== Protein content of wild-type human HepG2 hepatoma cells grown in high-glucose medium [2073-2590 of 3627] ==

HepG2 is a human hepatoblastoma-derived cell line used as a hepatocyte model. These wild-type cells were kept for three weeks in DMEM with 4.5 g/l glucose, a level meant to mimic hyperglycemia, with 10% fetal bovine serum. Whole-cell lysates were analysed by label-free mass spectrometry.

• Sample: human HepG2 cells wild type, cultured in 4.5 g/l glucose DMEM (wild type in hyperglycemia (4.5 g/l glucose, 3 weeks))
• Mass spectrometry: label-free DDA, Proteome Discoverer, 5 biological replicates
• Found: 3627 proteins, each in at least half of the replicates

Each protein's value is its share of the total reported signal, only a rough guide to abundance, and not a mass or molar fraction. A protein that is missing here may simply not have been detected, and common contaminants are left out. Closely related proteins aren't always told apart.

rank	gene	description	amount (ppm)
2073	CAST	Calpastatin	23
2074	ATP13A1	Endoplasmic reticulum transmembrane helix translocase	23
2075	SMNDC1	Survival of motor neuron-related-splicing factor 30	23
2076	ACSF3	Malonate--CoA ligase ACSF3, mitochondrial	23
2077	NIT2	Omega-amidase NIT2	23
2078	TRMT61A	tRNA (adenine(58)-N(1))-methyltransferase catalytic subunit TRMT61A	23
2079	EIF3M	Eukaryotic translation initiation factor 3 subunit M	23
2080	TMA7	Translation machinery-associated protein 7	23
2081	VPS26A	Vacuolar protein sorting-associated protein 26A	23
2082	CPS1	Carbamoyl-phosphate synthase [ammonia], mitochondrial	23
2083	ARFGAP2	ADP-ribosylation factor GTPase-activating protein 2	23
2084	CHAMP1	Chromosome alignment-maintaining phosphoprotein 1	23
2085	HNF4A	Hepatocyte nuclear factor 4-alpha	23
2086	GNAI2	Guanine nucleotide-binding protein G(i) subunit alpha-2	23
2087	LYPLAL1	Lysophospholipase-like protein 1	23
2088	OCLN	Occludin	23
2089	UTP15	U3 small nucleolar RNA-associated protein 15 homolog	23
2090	MEAF6	Chromatin modification-related protein MEAF6	23
2091	ITPR2	Inositol 1,4,5-trisphosphate-gated calcium channel ITPR2	23
2092	FKBP5	Peptidyl-prolyl cis-trans isomerase FKBP5	22
2093	WDR75	WD repeat-containing protein 75	22
2094	UBXN7	UBX domain-containing protein 7	22
2095	HSD17B2	17-beta-hydroxysteroid dehydrogenase type 2	22
2096	PLXNB2	Plexin-B2	22
2097	MCAT	Malonyl-CoA-acyl carrier protein transacylase, mitochondrial	22
2098	DNM1L	Dynamin-1-like protein	22
2099	BDH1	D-beta-hydroxybutyrate dehydrogenase, mitochondrial	22
2100	SKP1	S-phase kinase-associated protein 1	22
2101	MYO1D	Unconventional myosin-Id	22
2102	UTP3	Something about silencing protein 10	22
2103	CRNKL1	Crooked neck-like protein 1	22
2104	XPO5	Exportin-5	22
2105	FKBP8	Peptidyl-prolyl cis-trans isomerase FKBP8	22
2106	SF3B5	Splicing factor 3B subunit 5	22
2107	ABCD1	ATP-binding cassette sub-family D member 1	22
2108	AGPAT5	1-acyl-sn-glycerol-3-phosphate acyltransferase epsilon	22
2109	TGFBR2	TGF-beta receptor type-2	22
2110	IDI1	Isopentenyl-diphosphate Delta-isomerase 1	22
2111	GTPBP3	5-taurinomethyluridine-[tRNA] synthase subunit GTPB3, mitochondrial	22
2112	PTP4A1	Protein tyrosine phosphatase type IVA 1	22
2113	NELFE	Negative elongation factor E	22
2114	MACF1	Microtubule-actin cross-linking factor 1, isoforms 1/2/3/4/5	22
2115	QSOX2	Sulfhydryl oxidase 2	22
2116	MTAP	S-methyl-5'-thioadenosine phosphorylase	22
2117	MAT2B	Methionine adenosyltransferase 2 subunit beta	22
2118	GALE	UDP-glucose 4-epimerase	22
2119	DHODH	Dihydroorotate dehydrogenase (quinone), mitochondrial	22
2120	CARS1	Cysteine--tRNA ligase, cytoplasmic	22
2121	SMARCC2	SWI/SNF complex subunit SMARCC2	22
2122	SH3GLB1	Endophilin-B1	21
2123	PDXP	Chronophin	21
2124	NGDN	Neuroguidin	21
2125	PFDN1	Prefoldin subunit 1	21
2126	PARD3	Partitioning defective 3 homolog	21
2127	NT5DC2	5'-nucleotidase domain-containing protein 2	21
2128	ABHD12	Lysophosphatidylserine lipase ABHD12	21
2129	MAN2A1	Alpha-mannosidase 2	21
2130	PPM1B	Protein phosphatase 1B	21
2131	SELENOI	Ethanolaminephosphotransferase 1	21
2132	GRWD1	Glutamate-rich WD repeat-containing protein 1	21
2133	SORT1	Sortilin	21
2134	OAS3	2'-5'-oligoadenylate synthase 3	21
2135	STXBP2	Syntaxin-binding protein 2	21
2136	CPSF3	Cleavage and polyadenylation specificity factor subunit 3	21
2137	ERGIC1	Endoplasmic reticulum-Golgi intermediate compartment protein 1	21
2138	UFD1	Ubiquitin recognition factor in ER-associated degradation protein 1	21
2139	TBCB	Tubulin-folding cofactor B	21
2140	NEDD8	Ubiquitin-like protein NEDD8	21
2141	LAMB2	Laminin subunit beta-2	21
2142	ARHGAP17	Rho GTPase-activating protein 17	21
2143	GTF3C5	General transcription factor 3C polypeptide 5	21
2144	TWF1	Twinfilin-1	21
2145	YBX3	Y-box-binding protein 3	21
2146	PNP	Purine nucleoside phosphorylase	21
2147	LRRC1	Leucine-rich repeat-containing protein 1	20
2148	TERF2IP	Telomeric repeat-binding factor 2-interacting protein 1	20
2149	PRPF38A	Pre-mRNA-splicing factor 38A	20
2150	MRPL22	Large ribosomal subunit protein uL22m	20
2151	RETREG3	Reticulophagy regulator 3	20
2152	BMS1	Ribosome biogenesis protein BMS1 homolog	20
2153	SNX9	Sorting nexin-9	20
2154	SPOUT1	28S rRNA (uridine-N(3))-methyltransferase	20
2155	EPN1	Epsin-1	20
2156	CBX1	Chromobox protein homolog 1	20
2157	MAPRE2	Microtubule-associated protein RP/EB family member 2	20
2158	MAL2	Protein MAL2	20
2159	AGTRAP	Type-1 angiotensin II receptor-associated protein	20
2160	SCAMP1	Secretory carrier-associated membrane protein 1	20
2161	DLG1	Disks large homolog 1	20
2162	DCAF1	DDB1- and CUL4-associated factor 1	20
2163	CHP1	Calcineurin B homologous protein 1	20
2164	IRF2BP1	Interferon regulatory factor 2-binding protein 1	20
2165	NELFA	Negative elongation factor A	20
2166	MYADM	Myeloid-associated differentiation marker	20
2167	IMP3	U3 small nucleolar ribonucleoprotein protein IMP3	20
2168	GTF3C4	General transcription factor 3C polypeptide 4	20
2169	ENSEMBL:ENSBTAP00000032840	(Bos taurus) similar to apolipoprotein B, partial	20
2170	CDK6	Cyclin-dependent kinase 6	20
2171	PITPNB	Phosphatidylinositol transfer protein beta isoform	20
2172	PTPN11	Tyrosine-protein phosphatase non-receptor type 11	20
2173	GNAI3	Guanine nucleotide-binding protein G(i) subunit alpha-3	20
2174	KYNU	Kynureninase	20
2175	RMDN1	Regulator of microtubule dynamics protein 1	20
2176	PKN2	Serine/threonine-protein kinase N2	20
2177	RFC4	Replication factor C subunit 4	20
2178	ZC3H4	Zinc finger CCCH domain-containing protein 4	20
2179	NUP43	Nucleoporin Nup43	20
2180	CASK	Peripheral plasma membrane protein CASK	20
2181	RUSF1	RUS family member 1	20
2182	NLN	Neurolysin, mitochondrial	20
2183	CEP170	Centrosomal protein of 170 kDa	20
2184	PPA2	Inorganic pyrophosphatase 2, mitochondrial	20
2185	PRRC2C	Protein PRRC2C	20
2186	PDS5B	Sister chromatid cohesion protein PDS5 homolog B	20
2187	MICOS13	MICOS complex subunit MIC13	20
2188	TARS2	Threonine--tRNA ligase, mitochondrial	20
2189	BPHL	Serine hydrolase BPHL	19
2190	CLUH	Clustered mitochondria protein homolog	19
2191	GTF3C1	General transcription factor 3C polypeptide 1	19
2192	THOC6	THO complex subunit 6	19
2193	FMR1	Fragile X messenger ribonucleoprotein 1	19
2194	CSTF2T	Cleavage stimulation factor subunit 2 tau variant	19
2195	OSBP	Oxysterol-binding protein 1	19
2196	XPNPEP3	Xaa-Pro aminopeptidase 3	19
2197	LIN28B	Protein lin-28 homolog B	19
2198	MRPL58	Large ribosomal subunit protein mL62	19
2199	S100A1	Protein S100-A1	19
2200	SMARCA4	SWI/SNF-related matrix-associated actin-dependent regulator of chromatin subfamily A member 4	19
2201	MIA2	Melanoma inhibitory activity protein 2	19
2202	YIPF4	Protein YIPF4	19
2203	ANXA2	Annexin A2	19
2204	UBAP2L	Ubiquitin-associated protein 2-like	19
2205	PPP2CB	Serine/threonine-protein phosphatase 2A catalytic subunit beta isoform	19
2206	LGALS1	Galectin-1	19
2207	SLC2A2	Solute carrier family 2, facilitated glucose transporter member 2	19
2208	UNG	Uracil-DNA glycosylase	19
2209	PKLR	Pyruvate kinase PKLR	19
2210	DCAF13	DDB1- and CUL4-associated factor 13	19
2211	NOL10	Nucleolar protein 10	19
2212	BPNT1	3'(2'),5'-bisphosphate nucleotidase 1	19
2213	SEC24A	Protein transport protein Sec24A	19
2214	PFDN4	Prefoldin subunit 4	19
2215	TOR1AIP2	Torsin-1A-interacting protein 2	19
2216	PPIL4	Peptidyl-prolyl cis-trans isomerase-like 4	19
2217	HGS	Hepatocyte growth factor-regulated tyrosine kinase substrate	19
2218	ALG2	Alpha-1,3/1,6-mannosyltransferase ALG2	19
2219	CEMIP2	Cell surface hyaluronidase CEMIP2	19
2220	SEL1L	Protein sel-1 homolog 1	19
2221	PLS1	Plastin-1	19
2222	DNAJC7	DnaJ homolog subfamily C member 7	18
2223	PHF23	PHD finger protein 23	18
2224	NAA15	N-alpha-acetyltransferase 15, NatA auxiliary subunit	18
2225	GNB2	Guanine nucleotide-binding protein G(I)/G(S)/G(T) subunit beta-2	18
2226	ERAP1	Endoplasmic reticulum aminopeptidase 1	18
2227	TRIM47	E3 ubiquitin-protein ligase TRIM47	18
2228	RO60	RNA-binding protein RO60	18
2229	TUBG1	Tubulin gamma-1 chain	18
2230	HACL1	2-hydroxyacyl-CoA lyase 1	18
2231	CBX8	Chromobox protein homolog 8	18
2232	NUDT19	Acyl-coenzyme A diphosphatase NUDT19	18
2233	RPE	Ribulose-phosphate 3-epimerase	18
2234	AP3D1	AP-3 complex subunit delta-1	18
2235	BLVRB	Flavin reductase (NADPH)	18
2236	HMBS	Porphobilinogen deaminase	18
2237	NTPCR	Cancer-related nucleoside-triphosphatase	18
2238	ISCA2	Iron-sulfur cluster assembly 2 homolog, mitochondrial	18
2239	OPLAH	5-oxoprolinase	18
2240	FN3KRP	Ketosamine-3-kinase	18
2241	ADH6	Alcohol dehydrogenase 6	18
2242	NCKAP1	Nck-associated protein 1	18
2243	SPG7	Mitochondrial inner membrane m-AAA protease component paraplegin	18
2244	LSM8	U6 snRNA-associated Sm-like protein LSm8	18
2245	SPAG9	C-Jun-amino-terminal kinase-interacting protein 4	18
2246	SCAF11	Protein SCAF11	18
2247	GSTT1	Glutathione S-transferase theta-1	18
2248	ELP3	Elongator complex protein 3	18
2249	ATP6V1F	V-type proton ATPase subunit F	18
2250	PRCP	Lysosomal Pro-X carboxypeptidase	18
2251	PHACTR4	Phosphatase and actin regulator 4	18
2252	ARFGEF2	Brefeldin A-inhibited guanine nucleotide-exchange protein 2	18
2253	NAGK	N-acetyl-D-glucosamine kinase	18
2254	RPA3	Replication protein A 14 kDa subunit	18
2255	PDCD10	Programmed cell death protein 10	18
2256	PUS7	Pseudouridylate synthase 7 homolog	18
2257	GGA2	ADP-ribosylation factor-binding protein GGA2	18
2258	COPS5	COP9 signalosome complex subunit 5	18
2259	CNOT1	CCR4-NOT transcription complex subunit 1	18
2260	ACAD11	Acyl-CoA dehydrogenase family member 11	18
2261	RBM19	Probable RNA-binding protein 19	18
2262	DNPH1	5-hydroxymethyl-dUMP N-hydrolase	18
2263	CDC40	Pre-mRNA-processing factor 17	17
2264	GBF1	Golgi-specific brefeldin A-resistance guanine nucleotide exchange factor 1	17
2265	HSPA13	Heat shock 70 kDa protein 13	17
2266	CTSH	Pro-cathepsin H	17
2267	WDFY1	WD repeat and FYVE domain-containing protein 1	17
2268	CDKN2AIP	CDKN2A-interacting protein	17
2269	POLE3	DNA polymerase epsilon subunit 3	17
2270	SRPK1	SRSF protein kinase 1	17
2271	GOPC	Golgi-associated PDZ and coiled-coil motif-containing protein	17
2272	PMM2	Phosphomannomutase 2	17
2273	VASN	Vasorin	17
2274	ROBO1	Roundabout homolog 1	17
2275	AKT1S1	Proline-rich AKT1 substrate 1	17
2276	PPP1R14B	Protein phosphatase 1 regulatory subunit 14B	17
2277	MRPS5	Small ribosomal subunit protein uS5m	17
2278	DCAKD	Dephospho-CoA kinase domain-containing protein	17
2279	FAM114A1	Protein NOXP20	17
2280	COIL	Coilin	17
2281	RFC3	Replication factor C subunit 3	17
2282	GATAD2B	Transcriptional repressor p66-beta	17
2283	GAS2	Growth arrest-specific protein 2	17
2284	LIPA	Lysosomal acid lipase/cholesteryl ester hydrolase	17
2285	SDF2	Stromal cell-derived factor 2	17
2286	SORL1	Sortilin-related receptor	17
2287	SLC1A4	Neutral amino acid transporter A	17
2288	CAD	Multifunctional protein CAD	17
2289	PLBD2	Putative phospholipase B-like 2	17
2290	RPS27L	Ribosomal protein eS27-like	17
2291	GPATCH1	G patch domain-containing protein 1	17
2292	ACSS2	Acetyl-coenzyme A synthetase, cytoplasmic	17
2293	SLC35E1	Solute carrier family 35 member E1	17
2294	VPS29	Vacuolar protein sorting-associated protein 29	17
2295	RELN	Reelin	17
2296	SMARCB1	SWI/SNF-related matrix-associated actin-dependent regulator of chromatin subfamily B member 1	17
2297	FAM98A	Protein FAM98A	17
2298	TMEM205	Transmembrane protein 205	17
2299	MOB1A	MOB kinase activator 1A	17
2300	SHPK	Sedoheptulokinase	17
2301	MOCOS	Molybdenum cofactor sulfurase	17
2302	SUPT4H1	Transcription elongation factor SPT4	17
2303	ZMYM2	Zinc finger MYM-type protein 2	17
2304	CNNM3	Metal transporter CNNM3	17
2305	METTL3	N(6)-adenosine-methyltransferase catalytic subunit METTL3	17
2306	DIDO1	Death-inducer obliterator 1	17
2307	MGAT2	Alpha-1,6-mannosyl-glycoprotein 2-beta-N-acetylglucosaminyltransferase	17
2308	ZMYND8	MYND-type zinc finger-containing chromatin reader ZMYND8	17
2309	METAP1	Methionine aminopeptidase 1	16
2310	NCBP3	Nuclear cap-binding protein subunit 3	16
2311	PISD	Phosphatidylserine decarboxylase proenzyme, mitochondrial	16
2312	TUBB6	Tubulin beta-6 chain	16
2313	SEC24D	Protein transport protein Sec24D	16
2314	MRPL9	Large ribosomal subunit protein bL9m	16
2315	GADD45GIP1	Large ribosomal subunit protein mL64	16
2316	GALNS	N-acetylgalactosamine-6-sulfatase	16
2317	TYMP	Thymidine phosphorylase	16
2318	SMIM1	Small integral membrane protein 1	16
2319	SMC2	Structural maintenance of chromosomes protein 2	16
2320	ARL1	ADP-ribosylation factor-like protein 1	16
2321	STX5	Syntaxin-5	16
2322	PYM1	Partner of Y14 and mago	16
2323	CNN2	Calponin-2	16
2324	MIPEP	Mitochondrial intermediate peptidase	16
2325	LAMTOR3	Ragulator complex protein LAMTOR3	16
2326	SMARCA1	SWI/SNF-related matrix-associated actin-dependent regulator of chromatin subfamily A member 1	16
2327	RCN2	Reticulocalbin-2	16
2328	ADPGK	ADP-dependent glucokinase	16
2329	P3H1	Prolyl 3-hydroxylase 1	16
2330	HIGD2A	HIG1 domain family member 2A, mitochondrial	16
2331	LRWD1	Leucine-rich repeat and WD repeat-containing protein 1	16
2332	ARHGEF10L	Rho guanine nucleotide exchange factor 10-like protein	16
2333	GEMIN5	Gem-associated protein 5	16
2334	SDR39U1	Epimerase family protein SDR39U1	16
2335	GOLM2	Protein GOLM2	16
2336	TMEM263	Transmembrane protein 263	16
2337	DCTPP1	dCTP pyrophosphatase 1	16
2338	ATP6V1H	V-type proton ATPase subunit H	16
2339	HSD17B8	(3R)-3-hydroxyacyl-CoA dehydrogenase	16
2340	PTBP3	Polypyrimidine tract-binding protein 3	16
2341	HSPG2	Basement membrane-specific heparan sulfate proteoglycan core protein	16
2342	DHFR	Dihydrofolate reductase	16
2343	FBXO2	F-box only protein 2	16
2344	LSM2	U6 snRNA-associated Sm-like protein LSm2	16
2345	IMPA1	Inositol monophosphatase 1	16
2346	B3GAT3	Galactosylgalactosylxylosylprotein 3-beta-glucuronosyltransferase 3	16
2347	DYNLL1	Dynein light chain 1, cytoplasmic	16
2348	HAT1	Histone acetyltransferase type B catalytic subunit	16
2349	ARMT1	Damage-control phosphatase ARMT1	16
2350	SMARCA5	SWI/SNF-related matrix-associated actin-dependent regulator of chromatin subfamily A member 5	16
2351	SFXN4	Sideroflexin-4	16
2352	CLPB	Mitochondrial disaggregase	16
2353	MAT2A	S-adenosylmethionine synthase isoform type-2	16
2354	CADM1	Cell adhesion molecule 1	15
2355	TAP1	Antigen peptide transporter 1	15
2356	SREK1	Splicing regulatory glutamine/lysine-rich protein 1	15
2357	PPP2R5D	Serine/threonine-protein phosphatase 2A 56 kDa regulatory subunit delta isoform	15
2358	TMED2	Transmembrane emp24 domain-containing protein 2	15
2359	SPECC1L	Cytospin-A	15
2360	DNAJC9	DnaJ homolog subfamily C member 9	15
2361	TMEM165	Putative divalent cation/proton antiporter TMEM165	15
2362	ASF1A	Histone chaperone ASF1A	15
2363	NIF3L1	NIF3-like protein 1	15
2364	TMEM160	Transmembrane protein 160	15
2365	NUBP2	Cytosolic Fe-S cluster assembly factor NUBP2	15
2366	TFIP11	Tuftelin-interacting protein 11	15
2367	RBM12B	RNA-binding protein 12B	15
2368	ARL6IP5	PRA1 family protein 3	15
2369	FKBP9	Peptidyl-prolyl cis-trans isomerase FKBP9	15
2370	LIG1	DNA ligase 1	15
2371	LSM4	U6 snRNA-associated Sm-like protein LSm4	15
2372	ZW10	Centromere/kinetochore protein zw10 homolog	15
2373	CMTR1	Cap-specific mRNA (nucleoside-2'-O-)-methyltransferase 1	15
2374	PPAT	Amidophosphoribosyltransferase	15
2375	ANAPC1	Anaphase-promoting complex subunit 1	15
2376	GLT8D1	Glycosyltransferase 8 domain-containing protein 1	15
2377	MVK	Mevalonate kinase	15
2378	MRPL47	Large ribosomal subunit protein uL29m	15
2379	CRELD2	Protein disulfide isomerase CRELD2	15
2380	MBNL2	Muscleblind-like protein 2	15
2381	PLD1	Phospholipase D1	15
2382	SEH1L	Nucleoporin SEH1	15
2383	GYG1	Glycogenin-1	15
2384	FMO5	Flavin-containing monooxygenase 5	15
2385	ENTPD5	Nucleoside diphosphate phosphatase ENTPD5	15
2386	NUP62	Nuclear pore glycoprotein p62	15
2387	HSDL1	Inactive hydroxysteroid dehydrogenase-like protein 1	15
2388	NFYC	Nuclear transcription factor Y subunit gamma	15
2389	SLC39A4	Zinc transporter ZIP4	15
2390	TGFBR3	Transforming growth factor beta receptor type 3	15
2391	NOP14	Nucleolar protein 14	15
2392	ABCC1	Multidrug resistance-associated protein 1	15
2393	GCLM	Glutamate--cysteine ligase regulatory subunit	15
2394	ATP6V1D	V-type proton ATPase subunit D	15
2395	PPIL3	Peptidyl-prolyl cis-trans isomerase-like 3	15
2396	SELENBP1	Methanethiol oxidase	15
2397	POLR2I	DNA-directed RNA polymerase II subunit RPB9	15
2398	DHRS1	Dehydrogenase/reductase SDR family member 1	15
2399	DYNC1LI2	Cytoplasmic dynein 1 light intermediate chain 2	15
2400	LSM5	U6 snRNA-associated Sm-like protein LSm5	15
2401	GTF3C3	General transcription factor 3C polypeptide 3	15
2402	GOLIM4	Golgi integral membrane protein 4	15
2403	MTA1	Metastasis-associated protein MTA1	15
2404	REXO2	Oligoribonuclease, mitochondrial	15
2405	SCARB2	Lysosome membrane protein 2	14
2406	ABHD10	Palmitoyl-protein thioesterase ABHD10, mitochondrial	14
2407	PGP	Glycerol-3-phosphate phosphatase	14
2408	MYO18A	Unconventional myosin-XVIIIa	14
2409	DERL2	Derlin-2	14
2410	PPHLN1	Periphilin-1	14
2411	WASF2	Actin-binding protein WASF2	14
2412	GTF3C2	General transcription factor 3C polypeptide 2	14
2413	RAB3GAP2	Rab3 GTPase-activating protein non-catalytic subunit	14
2414	MPP7	MAGUK p55 subfamily member 7	14
2415	TMEM41B	Transmembrane protein 41B	14
2416	NUP85	Nuclear pore complex protein Nup85	14
2417	KLC1	Kinesin light chain 1	14
2418	MCRS1	Microspherule protein 1	14
2419	NIBAN2	Protein Niban 2	14
2420	VMA12	Vacuolar ATPase assembly protein VMA12	14
2421	NDUFAF3	NADH dehydrogenase [ubiquinone] 1 alpha subcomplex assembly factor 3	14
2422	UBQLN4	Ubiquilin-4	14
2423	FAM120A	Constitutive coactivator of PPAR-gamma-like protein 1	14
2424	DYNLL2	Dynein light chain 2, cytoplasmic	14
2425	ADSS2	Adenylosuccinate synthetase isozyme 2	14
2426	SGPL1	Sphingosine-1-phosphate lyase 1	14
2427	SDC2	Syndecan-2	14
2428	RABL6	Rab-like protein 6	14
2429	BACC1	BPTF-associated chromatin complex component 1	14
2430	SERPINA5	Plasma serine protease inhibitor	14
2431	SIN3A	Paired amphipathic helix protein Sin3a	14
2432	ARPC5L	Actin-related protein 2/3 complex subunit 5-like protein	14
2433	CASC3	Protein CASC3	14
2434	MBLAC2	Acyl-coenzyme A thioesterase MBLAC2	14
2435	AHCTF1	Protein ELYS	14
2436	HMG20A	High mobility group protein 20A	14
2437	SKIC8	Superkiller complex protein 8	14
2438	ENO2	Gamma-enolase	14
2439	OS9	Protein OS-9	14
2440	FLII	Protein flightless-1 homolog	14
2441	NECAP2	Adaptin ear-binding coat-associated protein 2	14
2442	CYP4F12	Cytochrome P450 4F12	14
2443	TUBA1C	Tubulin alpha-1C chain	14
2444	KIAA0319L	Dyslexia-associated protein KIAA0319-like protein	14
2445	TRIM24	Transcription intermediary factor 1-alpha	14
2446	ACBD5	Acyl-CoA-binding domain-containing protein 5	14
2447	MAK16	Protein MAK16 homolog	14
2448	GMPPB	Mannose-1-phosphate guanylyltransferase catalytic subunit beta	14
2449	AMT	Aminomethyltransferase, mitochondrial	14
2450	ARPC3	Actin-related protein 2/3 complex subunit 3	14
2451	RBX1	E3 ubiquitin-protein ligase RBX1	14
2452	PPP6C	Serine/threonine-protein phosphatase 6 catalytic subunit	14
2453	NDUFAF5	Arginine-hydroxylase NDUFAF5, mitochondrial	14
2454	HSPA14	Heat shock 70 kDa protein 14	13
2455	EPCAM	Epithelial cell adhesion molecule	13
2456	NDUFS4	NADH dehydrogenase [ubiquinone] iron-sulfur protein 4, mitochondrial	13
2457	RPAP3	RNA polymerase II-associated protein 3	13
2458	OSTF1	Osteoclast-stimulating factor 1	13
2459	BOLA3	BolA-like protein 3	13
2460	NSUN5	28S rRNA (cytosine-C(5))-methyltransferase	13
2461	REEP6	Receptor expression-enhancing protein 6	13
2462	LAS1L	Ribosomal biogenesis protein LAS1L	13
2463	GDAP1	Ganglioside-induced differentiation-associated protein 1	13
2464	PDCD4	Programmed cell death protein 4	13
2465	SDE2	Splicing regulator SDE2	13
2466	EXOSC7	Exosome complex component RRP42	13
2467	SUGP2	SURP and G-patch domain-containing protein 2	13
2468	POLR2H	DNA-directed RNA polymerases I, II, and III subunit RPABC3	13
2469	ELOB	Elongin-B	13
2470	PDK1	[Pyruvate dehydrogenase (acetyl-transferring)] kinase isozyme 1, mitochondrial	13
2471	AP2M1	AP-2 complex subunit mu	13
2472	RMND1	Required for meiotic nuclear division protein 1 homolog	13
2473	MFF	Mitochondrial fission factor	13
2474	CDK5RAP3	CDK5 regulatory subunit-associated protein 3	13
2475	SLC12A9	Solute carrier family 12 member 9	13
2476	CPQ	Carboxypeptidase Q	13
2477	CRELD1	Protein disulfide isomerase CRELD1	13
2478	IDE	Insulin-degrading enzyme	13
2479	ADNP	Activity-dependent neuroprotector homeobox protein	13
2480	MRPL53	Large ribosomal subunit protein mL53	13
2481	SPNS1	Protein spinster homolog 1	13
2482	TBC1D5	TBC1 domain family member 5	13
2483	OXA1L	Mitochondrial inner membrane protein OXA1L	13
2484	ARHGAP18	Rho GTPase-activating protein 18	13
2485	KRR1	KRR1 small subunit processome component homolog	13
2486	GATC	Glutamyl-tRNA(Gln) amidotransferase subunit C, mitochondrial	13
2487	CRIP2	Cysteine-rich protein 2	13
2488	CWC22	Pre-mRNA-splicing factor CWC22 homolog	13
2489	NOL9	Polynucleotide 5'-hydroxyl-kinase NOL9	13
2490	ATP6V1C1	V-type proton ATPase subunit C 1	13
2491	SEC62	Translocation protein SEC62	13
2492	PTPA	Serine/threonine-protein phosphatase 2A activator	13
2493	MTIF2	Translation initiation factor IF-2, mitochondrial	12
2494	GPKOW	G-patch domain and KOW motifs-containing protein	12
2495	DMD	Dystrophin	12
2496	EIF2B1	Translation initiation factor eIF2B subunit alpha	12
2497	NDUFB7	NADH dehydrogenase [ubiquinone] 1 beta subcomplex subunit 7	12
2498	MAGOHB	Protein mago nashi homolog 2	12
2499	PROX1	Prospero homeobox protein 1	12
2500	HTATSF1	17S U2 SnRNP complex component HTATSF1	12
2501	NSMCE4A	Non-structural maintenance of chromosomes element 4 homolog A	12
2502	CBR4	3-oxoacyl-[acyl-carrier-protein] reductase	12
2503	P3H3	Prolyl 3-hydroxylase 3	12
2504	NDUFA4	Cytochrome c oxidase subunit NDUFA4	12
2505	GOSR2	Golgi SNAP receptor complex member 2	12
2506	MTARC1	Mitochondrial amidoxime-reducing component 1	12
2507	NME1	Nucleoside diphosphate kinase A	12
2508	NUP54	Nucleoporin p54	12
2509	FTO	Alpha-ketoglutarate-dependent dioxygenase FTO	12
2510	POLR1A	DNA-directed RNA polymerase I subunit RPA1	12
2511	U2AF1	Splicing factor U2AF 35 kDa subunit	12
2512	COG3	Conserved oligomeric Golgi complex subunit 3	12
2513	BTN2A1	Butyrophilin subfamily 2 member A1	12
2514	CAPN7	Calpain-7	12
2515	UBE2O	(E3-independent) E2 ubiquitin-conjugating enzyme	12
2516	DHRS7	Dehydrogenase/reductase SDR family member 7	12
2517	C2	Complement C2	12
2518	MRPL20	Large ribosomal subunit protein bL20m	12
2519	NAA10	N-alpha-acetyltransferase 10	12
2520	RNF40	E3 ubiquitin-protein ligase BRE1B	12
2521	MRM3	rRNA methyltransferase 3, mitochondrial	12
2522	IWS1	Protein IWS1 homolog	12
2523	C11orf54	Ester hydrolase C11orf54	12
2524	VMP1	Vacuole membrane protein 1	12
2525	TRMT1	tRNA (guanine(26)-N(2))-dimethyltransferase	12
2526	ASS1	Argininosuccinate synthase	12
2527	THOC5	THO complex subunit 5	12
2528	WDR46	WD repeat-containing protein 46	12
2529	NAE1	NEDD8-activating enzyme E1 regulatory subunit	12
2530	PSMD5	26S proteasome non-ATPase regulatory subunit 5	12
2531	EVA1A	Protein eva-1 homolog A	12
2532	TRMT10C	tRNA methyltransferase 10 homolog C	12
2533	PSMB3	Proteasome subunit beta type-3	12
2534	ARMCX3	Armadillo repeat-containing X-linked protein 3	12
2535	ZC3HAV1L	Zinc finger CCCH-type antiviral protein 1-like	12
2536	NUP42	Nucleoporin NUP42	12
2537	RBMS1	RNA-binding motif, single-stranded-interacting protein 1	12
2538	PLLP	Plasmolipin	12
2539	PPP1R10	Serine/threonine-protein phosphatase 1 regulatory subunit 10	12
2540	DTD1	D-aminoacyl-tRNA deacylase 1	12
2541	LYPLA1	Acyl-protein thioesterase 1	12
2542	DDAH2	Putative hydrolase DDAH2	12
2543	TMEM177	Transmembrane protein 177	11
2544	DR1	Protein Dr1	11
2545	ARMC6	Armadillo repeat-containing protein 6	11
2546	GLYR1	Cytokine-like nuclear factor N-PAC	11
2547	SLU7	Pre-mRNA-splicing factor SLU7	11
2548	EXOSC2	Exosome complex component RRP4	11
2549	AP3M1	AP-3 complex subunit mu-1	11
2550	RGN	Regucalcin	11
2551	NDRG3	Protein NDRG3	11
2552	NTMT1	N-terminal Xaa-Pro-Lys N-methyltransferase 1	11
2553	VAC14	Protein VAC14 homolog	11
2554	UQCC2	Ubiquinol-cytochrome c reductase complex assembly factor 2	11
2555	SLC33A1	Acetyl-coenzyme A transporter 1	11
2556	NUBP1	Cytosolic Fe-S cluster assembly factor NUBP1	11
2557	TXN2	Thioredoxin, mitochondrial	11
2558	PALM2AKAP2	PALM2-AKAP2 fusion protein	11
2559	TPD52	Tumor protein D52	11
2560	ATXN2	Ataxin-2	11
2561	SIGMAR1	Sigma non-opioid intracellular receptor 1	11
2562	IPO9	Importin-9	11
2563	NHP2	H/ACA ribonucleoprotein complex subunit 2	11
2564	RAB2B	Ras-related protein Rab-2B	11
2565	CAP2	Adenylyl cyclase-associated protein 2	11
2566	STAM	Signal transducing adapter molecule 1	11
2567	FAM50A	Protein FAM50A	11
2568	HMGB3	High mobility group protein B3	11
2569	PNKP	Bifunctional polynucleotide phosphatase/kinase	11
2570	ATP6AP1	V-type proton ATPase subunit S1	11
2571	MYLK	Myosin light chain kinase, smooth muscle	11
2572	OXCT1	Succinyl-CoA:3-ketoacid coenzyme A transferase 1, mitochondrial	11
2573	APLP2	Amyloid beta precursor like protein 2	11
2574	METAP2	Methionine aminopeptidase 2	11
2575	RCL1	RNA 3'-terminal phosphate cyclase-like protein	11
2576	SLC25A15	Mitochondrial ornithine transporter 1	11
2577	TRIP13	Pachytene checkpoint protein 2 homolog	11
2578	MBOAT7	Membrane-bound acylglycerophosphatidylinositol O-acyltransferase MBOAT7	11
2579	ESYT2	Extended synaptotagmin-2	11
2580	SNX12	Sorting nexin-12	11
2581	GPRC5C	G-protein coupled receptor family C group 5 member C	11
2582	THBS1	Thrombospondin-1	11
2583	MTOR	Serine/threonine-protein kinase mTOR	11
2584	TRIP10	Cdc42-interacting protein 4	11
2585	FOXK1	Forkhead box protein K1	11
2586	UCHL3	Ubiquitin carboxyl-terminal hydrolase isozyme L3	11
2587	AAMP	Angio-associated migratory cell protein	11
2588	YIPF5	Protein YIPF5	11
2589	SPRYD4	SPRY domain-containing protein 4	11
2590	CHMP4A	Charged multivesicular body protein 4a	11